# Homo sapiens CD37 Leukocyte antigen CD37 [P11049]

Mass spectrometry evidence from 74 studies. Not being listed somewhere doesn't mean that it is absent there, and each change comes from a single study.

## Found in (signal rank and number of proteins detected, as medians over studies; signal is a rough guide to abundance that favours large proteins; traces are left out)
3D bone model [rank 420 of 3300 (1 study)]
naive B cells [rank 590 of 3300 (2 studies, 550 to 630)]
tonsil [rank 740 of 5000 (1 study)]
chronic lymphocytic leukemia cells [rank 690 of 3800 (3 studies, 240 to 1300)]
Burkitt lymphoma tumor [rank 1400 of 4900 (1 study)]
Ramos cells [rank 1500 of 5500 (4 studies, 820 to 2100)]
peripheral blood mononuclear cells [rank 2000 of 5900 (2 studies, 620 to 3300)]
monocyte-derived macrophages [rank 2000 of 5100 (2 studies, 1900 to 2100)]
T cells [rank 2000 of 4600 (2 studies, 1900 to 2000)]
blood neutrophils [rank 1900 of 4000 (7 studies, 870 to 2700)]
B cells [rank 2000 of 4400 (2 studies, 580 to 3300)]
SD-1 cells [rank 2200 of 5700 (1 study)]
platelets [rank 2000 of 3800 (2 studies, 1400 to 2700)]
MEG-01 cells [rank 2800 of 7400 (1 study)]
CD4+ T cells [rank 3000 of 7700 (2 studies, 2000 to 4000)]
THP-1 cells [rank 2800 of 6200 (4 studies, 2500 to 4000)]
CD8+ CAR-T cells [rank 2900 of 6400 (1 study)]
skeletal muscle [rank 2600 of 5100 (1 study)]
leukemic stem/progenitor cells [rank 3200 of 7800 (1 study)]
MM1 cells [rank 3100 of 6400 (2 studies, 2600 to 3600)]
intermediate monocytes [rank 2500 of 4100 (1 study)]
MV4-11 cells [rank 3200 of 6300 (4 studies, 1600 to 3900)]
HEL cells [rank 3100 of 5500 (1 study)]
Kasumi-1 cells [rank 2800 of 4500 (1 study)]
naive T cells [rank 3100 of 5400 (1 study)]
mobilized peripheral blood CD34+ cells [rank 3800 of 8300 (1 study)]
OCI-AML2 cells [rank 3500 of 6100 (1 study)]
peripheral blood leukemia cells [rank 3400 of 5600 (1 study)]
AML cells [rank 3600 of 6300 (2 studies, 3100 to 4100)]
THP-1 macrophages [rank 3400 of 5600 (1 study)]
JeKo-1 cells [rank 3500 of 5500 (1 study)]
U-937 cells [rank 3600 of 5800 (1 study)]
memory T cells [rank 3600 of 5500 (1 study)]
KG-1 cells [rank 3800 of 6000 (1 study)]
U1 cells (Homo sapiens with Human immunodeficiency virus 1) [rank 4400 of 6400 (1 study)]
RC-K8 cells [rank 4900 of 7800 (1 study)]
colorectal tumor [rank 5700 of 10000 (1 study)]
lymphoma cell lines [rank 6100 of 9100 (1 study)]

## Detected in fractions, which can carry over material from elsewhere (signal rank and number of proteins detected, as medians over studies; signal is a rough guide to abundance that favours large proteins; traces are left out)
B cells, cell surface [rank 8 of 380 (1 study)]
B cells, cell surface (Homo sapiens with Human gammaherpesvirus 4) [rank 14 of 410 (1 study)]
EBV B lymphoblastoid cells, cell surface [rank 120 of 2700 (1 study)]
A3.01 cells, extracellular vesicles [rank 83 of 770 (1 study)]
regulatory T cells, extracellular vesicles [rank 93 of 840 (1 study)]
CD4+ T cells, extracellular vesicles [rank 130 of 1000 (1 study)]
natural killer cells, extracellular vesicles [rank 110 of 700 (1 study)]
CD8+ T cells, extracellular vesicles [rank 130 of 580 (1 study)]
C91/PL cells, virions (Homo sapiens with Human T-lymphotropic virus 1) [rank 260 of 2100 (1 study)]
ARH-77 cells, cell surface [rank 420 of 2500 (1 study)]
MOLM-14 cells, extracellular vesicles [rank 480 of 2800 (1 study)]
MM.1S cells, cell surface [rank 570 of 2900 (1 study)]
P493-6 cells, membranes [rank 560 of 2700 (1 study)]
AMO-1 cells, cell surface [rank 1000 of 3400 (1 study)]

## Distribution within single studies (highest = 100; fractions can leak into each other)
haematopoietic and lymphoid cancer cell lines 100, biliary tract cancer cell lines 26, thyroid cancer cells 19, soft tissue cancer cell lines 8, down to bone cancer cell lines 7
EBV B lymphoblastoid cells cell surface 100, KOPN-8 cells cell surface 7, REH cells cell surface 3, BEL-1 cells cell surface 2, down to TOM-1 cells cell surface 1
SD-1 cells 100, OCI-AML2 cells 42, MM1 cells 41, U-937 cells 36, down to RS4;11 cells 7
COG-LL-356h cells 100, 380 cells 83, MN-60 cells 58, P12-ICHIKAWA cells 52, down to Jurkat cells 2
NOMO-1 cells 100, K562 cells 12

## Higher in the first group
ATP6V1E1 knockdown vs non-targeting control — lysosomes isolated by Lyso-IP from human K562 CRISPRi cells (total lysosomal extract) — 3.4-fold (n=3)
classical Hodgkin lymphoma cells vs small lymphocytic lymphoma cells — laser-microdissected cells from FFPE lymph node tissue of a patient with composite lymphoma — 2.2-fold (n=4, technical repeats)

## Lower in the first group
TGS1 knockdown vs control shRNA — human acute myeloid leukaemia cells — 1.7-fold (n=3)
EBV infection (2 days) vs uninfected — primary B cells isolated from human peripheral blood and cultured — 2.2-fold (n=3)
EBV infection (4 days) vs uninfected — primary B cells isolated from human peripheral blood and cultured — 3.5-fold (n=3)
EBV infection (7 days) vs uninfected — primary B cells isolated from human peripheral blood and cultured — 5.1-fold (n=3)
EBV infection (14 days) vs uninfected — primary B cells isolated from human peripheral blood and cultured — 5.6-fold (n=3)
EBV infection (28 days) vs uninfected — primary B cells isolated from human peripheral blood and cultured — 4.6-fold (n=3)
late basophilic stage vs proerythroblast/early basophilic stage — FACS-sorted erythroid cells from in vitro differentiation of human CD34+ hematopoietic stem and progenitor cells — 1.5-fold (n=4)
14 days on 3D PDMS scaffolds vs day 0 — CD34-positive hematopoietic stem cells from mobilized peripheral blood of healthy donors, expanded in vitro — 2-fold (n=4)
CTL019 CAR-T cells (3 days) vs no CAR-T cells, non-targeting control — human JeKo-1 mantle cell lymphoma cells with CRISPR activation — 1.6-fold (n=3)
stimulation (anti-CD3/CD28, IL-12, IL-18, 18 h) vs IL-2 only — IL-2 expanded human MAIT cells isolated from blood and cultured — 1.7-fold (n=4)
100 nM crenolanib vs DMSO control — human MOLM-14 acute myeloid leukemia cells — 2.1-fold (n=3)
crenolanib plus HPI-1 combination vs DMSO control — human MOLM-14 acute myeloid leukemia cells — 1.4-fold (n=3)
100 nM crenolanib vs DMSO control — extracellular vesicles secreted by human MOLM-14 acute myeloid leukemia cells — 2.2-fold (n=3)
10 nM crenolanib plus 50 nM HPI-1 vs DMSO control — extracellular vesicles secreted by human MOLM-14 acute myeloid leukemia cells — 1.7-fold (n=3)
interferon gamma (M1 polarisation) vs M-CSF-only control — surface proteins of human monocyte-derived macrophages differentiated in culture from CD14+ blood monocytes — 2.7-fold (n=2)
DOT1L inhibitor plus EZH2 inhibitor vs DMSO — human SU-DHL-6 diffuse large B cell lymphoma cells — 1.9-fold (n=4)
Semliki Forest virus infection vs mock — human THP-1 cells — 1.7-fold (n=4)

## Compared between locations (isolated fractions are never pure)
membrane/organelle fraction vs cytosol, resting cells — Homo sapiens CD4+ T cells — 2.9-fold higher (n=3)
CD8+ T cells vs B cells — Homo sapiens — quantified only in B cells (n=4)
RS4;11 B-ALL cells vs EBV B lymphoblastoid cells — Homo sapiens cell surface — quantified only in EBV B cells (n=3)

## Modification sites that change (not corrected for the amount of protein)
Y274 tyrosine phosphorylation (P11049): CSK inhibitor (15 min) vs DMSO — human DOHH2 B-cell lymphoma cells — 1.6-fold higher (n=3)
Y274 tyrosine phosphorylation (P11049): 3-IB-PP1 (15 min) vs DMSO — human TMD8 B-cell lymphoma cells expressing analog-sensitive CSK-T266G — 2.1-fold lower (n=2)
Y274 tyrosine phosphorylation (P11049): 3-IB-PP1 (120 min) vs DMSO — human TMD8 B-cell lymphoma cells expressing analog-sensitive CSK-T266G — 2-fold lower (n=2)
Y274 tyrosine phosphorylation (P11049): CSK inhibitor (15 min) vs DMSO — human TMD8 B-cell lymphoma cells — 2.3-fold higher (n=3)
Y274 tyrosine phosphorylation (P11049): CSK inhibitor (120 min) vs DMSO — human TMD8 B-cell lymphoma cells — 1.6-fold higher (n=3)